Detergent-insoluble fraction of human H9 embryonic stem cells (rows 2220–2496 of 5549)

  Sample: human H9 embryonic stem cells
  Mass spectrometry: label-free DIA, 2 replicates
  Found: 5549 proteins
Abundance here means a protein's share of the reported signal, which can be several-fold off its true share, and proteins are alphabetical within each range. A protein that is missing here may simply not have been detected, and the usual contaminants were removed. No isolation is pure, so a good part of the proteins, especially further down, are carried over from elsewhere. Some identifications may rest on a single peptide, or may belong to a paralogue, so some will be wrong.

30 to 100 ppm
  AAK1 (AP2-associated protein kinase 1) [Q2M2I8]
  ABI2 (Abl interactor 2) [Q9NYB9]
  ABT1 (Activator of basal transcription 1) [Q9ULW3]
  ACOT9 (Acyl-coenzyme A thioesterase 9, mitochondrial) [Q9Y305]
  ACSL4 (Long-chain-fatty-acid--CoA ligase 4) [O60488]
  ACY1 (Aminoacylase-1) [Q03154]
  AEBP2 (Zinc finger protein AEBP2) [Q6ZN18]
  AGL (Glycogen debranching enzyme) [P35573]
  AGPS (Alkyldihydroxyacetonephosphate synthase, peroxisomal) [O00116]
  AIP (AH receptor-interacting protein) [O00170]
  AKR1B1 (Aldo-keto reductase family 1 member B1) [P15121]
  AKR7A2 (Aflatoxin B1 aldehyde reductase member 2) [O43488]
  ALKBH5 (RNA demethylase ALKBH5) [Q6P6C2]
  ANKFY1 (Rabankyrin-5) [Q9P2R3]
  ANKZF1 (tRNA endonuclease ANKZF1) [Q9H8Y5]
  ANLN (Anillin) [Q9NQW6]
  ANP32B (Acidic leucine-rich nuclear phosphoprotein 32 family member B) [Q92688]
  ANXA6 (Annexin A6) [P08133]
  AP3S1 (AP-3 complex subunit sigma-1) [Q92572]
  AP3S2 (AP-3 complex subunit sigma-2) [P59780]
  ARFGAP1 (ADP-ribosylation factor GTPase-activating protein 1) [Q8N6T3]
  ARG2 (Arginase-2, mitochondrial) [P78540]
  ARHGEF39 (Rho guanine nucleotide exchange factor 39) [Q8N4T4]
  ARPC5L (Actin-related protein 2/3 complex subunit 5-like protein) [Q9BPX5]
  ARRB2 (Beta-arrestin-2) [P32121]
  ARVCF (Splicing regulator ARVCF) [O00192]
  ASPH (Aspartyl/asparaginyl beta-hydroxylase) [Q12797]
  ATAD5 (ATPase family AAA domain-containing protein 5) [Q96QE3]
  ATG3 (Ubiquitin-like-conjugating enzyme ATG3) [Q9NT62]
  ATP1B1 (Sodium/potassium-transporting ATPase subunit beta-1) [P05026]
  ATXN2 (Ataxin-2) [Q99700]
  AURKAIP1 (Small ribosomal subunit protein mS38) [Q9NWT8]
  BAIAP2 (BAR/IMD domain-containing adapter protein 2) [Q9UQB8]
  BCKDHA (2-oxoisovalerate dehydrogenase subunit alpha, mitochondrial) [P12694]
  BCL7B (B-cell CLL/lymphoma 7 protein family member B) [Q9BQE9]
  BRPF3 (Bromodomain and PHD finger-containing protein 3) [Q9ULD4]
  BZW1 (eIF5-mimic protein 2) [Q7L1Q6]
  C19orf25 (UPF0449 protein C19orf25) [Q9UFG5]
  CAAP1 (Caspase activity and apoptosis inhibitor 1) [Q9H8G2]
  CALB1 (Calbindin) [P05937]
  CAND1 (Cullin-associated NEDD8-dissociated protein 1) [Q86VP6]
  CC2D1A (Coiled-coil and C2 domain-containing protein 1A) [Q6P1N0]
  CENPF (Centromere protein F) [P49454]
  CHCHD1 (Small ribosomal subunit protein mS37) [Q96BP2]
  CHD2 (Chromodomain-helicase-DNA-binding protein 2) [O14647]
  CIAO2B (Cytosolic iron-sulfur assembly component 2B) [Q9Y3D0]
  CKAP2 (Cytoskeleton-associated protein 2) [Q8WWK9]
  CMPK1 (UMP-CMP kinase) [P30085]
  COL4A1 (Collagen alpha-1(IV) chain) [P02462]
  COPZ1 (Coatomer subunit zeta-1) [P61923]
  COX17 (Cytochrome c oxidase copper chaperone) [Q14061]
  COX7A2L (Cytochrome c oxidase subunit 7A2-like, mitochondrial) [O14548]
  CSNK1G2 (Casein kinase I isoform gamma-2) [P78368]
  CTU1 (Cytoplasmic tRNA 2-thiolation protein 1) [Q7Z7A3]
  CUTA (Protein CutA) [O60888]
  CWC25 (Pre-mRNA-splicing factor CWC25 homolog) [Q9NXE8]
  CXADR (Coxsackievirus and adenovirus receptor) [P78310]
  DAPK3 (Death-associated protein kinase 3) [O43293]
  DCBLD1 (Discoidin, CUB and LCCL domain-containing protein 1) [Q8N8Z6]
  DCTN1 (Dynactin subunit 1) [Q14203]
  DCTN2 (Dynactin subunit 2) [Q13561]
  DCTPP1 (dCTP pyrophosphatase 1) [Q9H773]
  DDT (D-dopachrome decarboxylase) [P30046]
  DDX31 (ATP-dependent DNA helicase DDX31) [Q9H8H2]
  DHX29 (ATP-dependent RNA helicase DHX29) [Q7Z478]
  DHX38 (Pre-mRNA-splicing factor ATP-dependent RNA helicase PRP16) [Q92620]
  DMAC2 (Distal membrane-arm assembly complex protein 2) [Q9NW81]
  DSTN (Destrin) [P60981]
  DTD1 (D-aminoacyl-tRNA deacylase 1) [Q8TEA8]
  DTYMK (Thymidylate kinase) [P23919]
  ECI2 (Enoyl-CoA delta isomerase 2) [O75521]
  EFL1 (Elongation factor-like GTPase 1) [Q7Z2Z2]
  EIF3G (Eukaryotic translation initiation factor 3 subunit G) [O75821]
  EIF3H (Eukaryotic translation initiation factor 3 subunit H) [O15372]
  EIF3M (Eukaryotic translation initiation factor 3 subunit M) [Q7L2H7]
  ELAC2 (Zinc phosphodiesterase ELAC protein 2) [Q9BQ52]
  ELF2 (ETS-related transcription factor Elf-2) [Q15723]
  ELOC (Elongin-C) [Q15369]
  ENAH (Protein enabled homolog) [Q8N8S7]
  EPHX1 (Epoxide hydrolase 1) [P07099]
  ESCO2 (N-acetyltransferase ESCO2) [Q56NI9]
  EXOC6B (Exocyst complex component 6B) [Q9Y2D4]
  EXT2 (Exostosin-2) [Q93063]
  FADS2 (Acyl-CoA 6-desaturase) [O95864]
  FAM83D (Protein FAM83D) [Q9H4H8]
  FAM83H (Protein FAM83H) [Q6ZRV2]
  FANCD2 (Fanconi anemia group D2 protein) [Q9BXW9]
  FERMT2 (Fermitin family homolog 2) [Q96AC1]
  FH (Fumarate hydratase, mitochondrial) [P07954]
  FHOD1 (FH1/FH2 domain-containing protein 1) [Q9Y613]
  FLAD1 (FAD synthase) [Q8NFF5]
  FMNL2 (Formin-like protein 2) [Q96PY5]
  GALNT2 (Polypeptide N-acetylgalactosaminyltransferase 2) [Q10471]
  GALNT7 (N-acetylgalactosaminyltransferase 7) [Q86SF2]
  GATAD1 (GATA zinc finger domain-containing protein 1) [Q8WUU5]
  GDAP1 (Ganglioside-induced differentiation-associated protein 1) [Q8TB36]
  GFPT2 (Glutamine--fructose-6-phosphate aminotransferase [isomerizing] 2) [O94808]
  GLE1 (mRNA export factor GLE1) [Q53GS7]
  GNB2 (Guanine nucleotide-binding protein G(I)/G(S)/G(T) subunit beta-2) [P62879]
  GOLGA2 (Golgin subfamily A member 2) [Q08379]
  GPC2 (Glypican-2) [Q8N158]
  HAX1 (HCLS1-associated protein X-1) [O00165]
  HGS (Hepatocyte growth factor-regulated tyrosine kinase substrate) [O14964]
  HMBOX1 (Homeobox-containing protein 1) [Q6NT76]
  HSPB8 (Heat shock protein beta-8) [Q9UJY1]
  IARS2 (Isoleucine--tRNA ligase, mitochondrial) [Q9NSE4]
  IGBP1 (Immunoglobulin-binding protein 1) [P78318]
  IGFBP2 (Insulin-like growth factor-binding protein 2) [P18065]
  INO80E (INO80 complex subunit E) [Q8NBZ0]
  INTS13 (Integrator complex subunit 13) [Q9NVM9]
  JADE2 (E3 ubiquitin-protein ligase Jade-2) [Q9NQC1]
  JMJD6 (Bifunctional arginine demethylase and lysyl-hydroxylase JMJD6) [Q6NYC1]
  KCTD14 (BTB/POZ domain-containing protein KCTD14) [Q9BQ13]
  KGD4 (Alpha-ketoglutarate dehydrogenase component 4) [P82909]
  KIF5C (Kinesin heavy chain isoform 5C) [O60282]
  LMO7 (LIM domain only protein 7) [Q8WWI1]
  LSM14A (Protein LSM14 homolog A) [Q8ND56]
  LUC7L3 (Luc7-like protein 3) [O95232]
  MAP2K2 (Dual specificity mitogen-activated protein kinase kinase 2) [P36507]
  MAPK15 (Mitogen-activated protein kinase 15) [Q8TD08]
  MAPRE2 (Microtubule-associated protein RP/EB family member 2) [Q15555]
  MARCHF7 (E3 ubiquitin-protein ligase MARCHF7) [Q9H992]
  MBOAT7 (Membrane-bound acylglycerophosphatidylinositol O-acyltransferase MBOAT7) [Q96N66]
  MCAT (Malonyl-CoA-acyl carrier protein transacylase, mitochondrial) [Q8IVS2]
  MED25 (Mediator of RNA polymerase II transcription subunit 25) [Q71SY5]
  METTL13 (eEF1A lysine and N-terminal methyltransferase) [Q8N6R0]
  MFN1 (Mitofusin-1) [Q8IWA4]
  MIA3 (Transport and Golgi organization protein 1 homolog) [Q5JRA6]
  MLEC (Malectin) [Q14165]
  MMGT1 (ER membrane protein complex subunit 5) [Q8N4V1]
  MRE11 (Double-strand break repair protein MRE11) [P49959]
  MRPL37 (Large ribosomal subunit protein mL37) [Q9BZE1]
  MRPL46 (Large ribosomal subunit protein mL46) [Q9H2W6]
  MRPS18B (Small ribosomal subunit protein mS40) [Q9Y676]
  MRPS2 (Small ribosomal subunit protein uS2m) [Q9Y399]
  MRPS30 (Large ribosomal subunit protein mL65) [Q9NP92]
  MT-ATP8 (ATP synthase F(0) complex subunit 8) [P03928]
  MTX2 (Metaxin-2) [O75431]
  NANS (N-acetylneuraminate-9-phosphate synthase) [Q9NR45]
  NCAPG (Condensin complex subunit 3) [Q9BPX3]
  NDUFA4 (Cytochrome c oxidase subunit NDUFA4) [O00483]
  NDUFA7 (NADH dehydrogenase [ubiquinone] 1 alpha subcomplex subunit 7) [O95182]
  NDUFA9 (NADH dehydrogenase [ubiquinone] 1 alpha subcomplex subunit 9, mitochondrial) [Q16795]
  NDUFB10 (NADH dehydrogenase [ubiquinone] 1 beta subcomplex subunit 10) [O96000]
  NDUFV1 (NADH dehydrogenase [ubiquinone] flavoprotein 1, mitochondrial) [P49821]
  NELFE (Negative elongation factor E) [P18615]
  NEPRO (Nucleolus and neural progenitor protein) [Q6NW34]
  NFATC2IP (NFATC2-interacting protein) [Q8NCF5]
  NFXL1 (NF-X1-type zinc finger protein NFXL1) [Q6ZNB6]
  NIT1 (Deaminated glutathione amidase) [Q86X76]
  NKAPD1 (Uncharacterized protein NKAPD1) [Q6ZUT1]
  NOA1 (Nitric oxide-associated protein 1) [Q8NC60]
  NOM1 (Nucleolar MIF4G domain-containing protein 1) [Q5C9Z4]
  NR6A1 (Nuclear receptor subfamily 6 group A member 1) [Q15406]
  NSUN4 (5-cytosine rRNA methyltransferase NSUN4) [Q96CB9]
  NT5DC2 (5'-nucleotidase domain-containing protein 2) [Q9H857]
  NUDT9 (ADP-ribose pyrophosphatase, mitochondrial) [Q9BW91]
  OTUB1 (Ubiquitin thioesterase OTUB1) [Q96FW1]
  P3H3 (Prolyl 3-hydroxylase 3) [Q8IVL6]
  P4HA1 (Prolyl 4-hydroxylase subunit alpha-1) [P13674]
  PAIP2 (Polyadenylate-binding protein-interacting protein 2) [Q9BPZ3]
  PAK1 (Serine/threonine-protein kinase PAK 1) [Q13153]
  PALS2 (Protein PALS2) [Q9NZW5]
  PCDH1 (Protocadherin-1) [Q08174]
  PCYT1A (Choline-phosphate cytidylyltransferase A) [P49585]
  PDHX (Pyruvate dehydrogenase protein X component, mitochondrial) [O00330]
  PDLIM5 (PDZ and LIM domain protein 5) [Q96HC4]
  PFDN4 (Prefoldin subunit 4) [Q9NQP4]
  PFKL (ATP-dependent 6-phosphofructokinase, liver type) [P17858]
  PIR (Pirin) [O00625]
  PLD3 (5'-3' exonuclease PLD3) [Q8IV08]
  PLGRKT (Plasminogen receptor (KT)) [Q9HBL7]
  POLD2 (DNA polymerase delta subunit 2) [P49005]
  POLG2 (DNA polymerase subunit gamma-2) [Q9UHN1]
  POLR3F (DNA-directed RNA polymerase III subunit RPC6) [Q9H1D9]
  POLR3K (DNA-directed RNA polymerase III subunit RPC10) [Q9Y2Y1]
  PPAT (Amidophosphoribosyltransferase) [Q06203]
  PRKAR2A (cAMP-dependent protein kinase type II-alpha regulatory subunit) [P13861]
  PRPF31 (U4/U6 small nuclear ribonucleoprotein Prp31) [Q8WWY3]
  PRRC2C (Protein PRRC2C) [Q9Y520]
  PSMA5 (Proteasome subunit alpha type-5) [P28066]
  PSMA6 (Proteasome subunit alpha type-6) [P60900]
  PSMD5 (26S proteasome non-ATPase regulatory subunit 5) [Q16401]
  PSMG1 (Proteasome assembly chaperone 1) [O95456]
  PTMA (Prothymosin alpha) [P06454]
  PTPN1 (Tyrosine-protein phosphatase non-receptor type 1) [P18031]
  PTPN2 (Tyrosine-protein phosphatase non-receptor type 2) [P17706]
  PXDN (Peroxidasin homolog) [Q92626]
  PXN (Paxillin) [P49023]
  PYGL (Glycogen phosphorylase, liver form) [P06737]
  QPCTL (Glutaminyl-peptide cyclotransferase-like protein) [Q9NXS2]
  QSER1 (Glutamine and serine-rich protein 1) [Q2KHR3]
  RAB14 (Ras-related protein Rab-14) [P61106]
  RAB18 (Ras-related protein Rab-18) [Q9NP72]
  RAB2A (Ras-related protein Rab-2A) [P61019]
  RAB3GAP1 (Rab3 GTPase-activating protein catalytic subunit) [Q15042]
  RAMAC (RNA guanine-N7 methyltransferase activating subunit) [Q9BTL3]
  RBFOX2 (RNA binding protein fox-1 homolog 2) [O43251]
  RDH11 (Retinol dehydrogenase 11) [Q8TC12]
  RDH13 (Retinol dehydrogenase 13) [Q8NBN7]
  RHOG (Rho-related GTP-binding protein RhoG) [P84095]
  RNF185 (E3 ubiquitin-protein ligase RNF185) [Q96GF1]
  RPA2 (Replication protein A 32 kDa subunit) [P15927]
  RPL37A (Large ribosomal subunit protein eL43) [P61513]
  RPP25 (Ribonuclease P protein subunit p25) [Q9BUL9]
  RPUSD3 (Mitochondrial mRNA pseudouridine synthase RPUSD3) [Q6P087]
  RRAS2 (Ras-related protein R-Ras2) [P62070]
  SALL1 (Sal-like protein 1) [Q9NSC2]
  SDAD1 (Protein SDA1 homolog) [Q9NVU7]
  SEC13 (Protein SEC13 homolog) [P55735]
  SENP3 (Sentrin-specific protease 3) [Q9H4L4]
  SEPHS1 (Selenide, water dikinase 1) [P49903]
  SFRP1 (Secreted frizzled-related protein 1) [Q8N474]
  SGO1 (Shugoshin 1) [Q5FBB7]
  SIPA1 (Signal-induced proliferation-associated protein 1) [Q96FS4]
  SLC25A22 (Mitochondrial glutamate carrier 1) [Q9H936]
  SLC4A7 (Sodium bicarbonate cotransporter 3) [Q9Y6M7]
  SLC7A1 (High affinity cationic amino acid transporter 1) [P30825]
  SMARCA2 (SWI/SNF-related matrix-associated actin-dependent regulator of chromatin subfamily A member 2) [P51531]
  SMS (Spermine synthase) [P52788]
  SNX5 (Sorting nexin-5) [Q9Y5X3]
  SNX6 (Sorting nexin-6) [Q9UNH7]
  SPINT2 (Kunitz-type protease inhibitor 2) [O43291]
  SPTBN2 (Spectrin beta chain, non-erythrocytic 2) [O15020]
  SRPRA (Signal recognition particle receptor subunit alpha) [P08240]
  SRSF12 (Serine/arginine-rich splicing factor 12) [Q8WXF0]
  SSR4 (Translocon-associated protein subunit delta) [P51571]
  STAT3 (Signal transducer and activator of transcription 3) [P40763]
  STK35 (Serine/threonine-protein kinase 35) [Q8TDR2]
  STK4 (Serine/threonine-protein kinase 4) [Q13043]
  SUCLG1 (Succinate--CoA ligase [ADP/GDP-forming] subunit alpha, mitochondrial) [P53597]
  SUGP1 (SURP and G-patch domain-containing protein 1) [Q8IWZ8]
  SYF2 (Pre-mRNA-splicing factor SYF2) [O95926]
  TACC3 (Transforming acidic coiled-coil-containing protein 3) [Q9Y6A5]
  TASOR2 (Protein TASOR 2) [Q5VWN6]
  TBCE (Tubulin-specific chaperone E) [Q15813]
  TCF12 (Transcription factor 12) [Q99081]
  TDRD3 (Tudor domain-containing protein 3) [Q9H7E2]
  TERF1 (Telomeric repeat-binding factor 1) [P54274]
  TFE3 (Transcription factor E3) [P19532]
  TGS1 (Trimethylguanosine synthase) [Q96RS0]
  TIMM8B (Mitochondrial import inner membrane translocase subunit Tim8 B) [Q9Y5J9]
  TMUB1 (Transmembrane and ubiquitin-like domain-containing protein 1) [Q9BVT8]
  TONSL (Tonsoku-like protein) [Q96HA7]
  TOX4 (TOX high mobility group box family member 4) [O94842]
  TRIM56 (E3 ubiquitin-protein ligase TRIM56) [Q9BRZ2]
  TRIOBP (TRIO and F-actin-binding protein) [Q9H2D6]
  TRIP6 (Thyroid receptor-interacting protein 6) [Q15654]
  TRMT1 (tRNA (guanine(26)-N(2))-dimethyltransferase) [Q9NXH9]
  TXLNG (Gamma-taxilin) [Q9NUQ3]
  TXNDC12 (Thioredoxin domain-containing protein 12) [O95881]
  UBAP2 (Ubiquitin-associated protein 2) [Q5T6F2]
  UBQLN2 (Ubiquilin-2) [Q9UHD9]
  UBR3 (E3 ubiquitin-protein ligase UBR3) [Q6ZT12]
  USP11 (Ubiquitin carboxyl-terminal hydrolase 11) [P51784]
  USP8 (Ubiquitin carboxyl-terminal hydrolase 8) [P40818]
  USP9X (Ubiquitin carboxyl-terminal hydrolase 9X) [Q93008]
  UTRN (Utrophin) [P46939]
  VPS35 (Vacuolar protein sorting-associated protein 35) [Q96QK1]
  VRK3 (Serine/threonine-protein kinase VRK3) [Q8IV63]
  WDR5 (WD repeat-containing protein 5) [P61964]
  WWC1 (Protein KIBRA) [Q8IX03]
  YES1 (Tyrosine-protein kinase Yes) [P07947]
  YTHDF1 (YTH domain-containing family protein 1) [Q9BYJ9]
  ZC3H4 (Zinc finger CCCH domain-containing protein 4) [Q9UPT8]
  ZFY/ZFX (Zinc finger Y-chromosomal protein) [P08048]
  ZMAT2 (Zinc finger matrin-type protein 2) [Q96NC0]
  ZNF146 (Zinc finger protein OZF) [Q15072]
  ZNF48 (Zinc finger protein 48) [Q96MX3]
  ZNF564 (Zinc finger protein 564) [Q8TBZ8]
  ZNF589 (Zinc finger protein 589) [Q86UQ0]
  ZNF646 (Zinc finger protein 646) [O15015]
  ZNF668 (Zinc finger protein 668) [Q96K58]
  ZNF691 (Zinc finger protein 691) [Q5VV52]
  ZNF768 (Zinc finger protein 768) [Q9H5H4]
  ZNF771 (Zinc finger protein 771) [Q7L3S4]
  ZNRD2 (Protein ZNRD2) [O60232]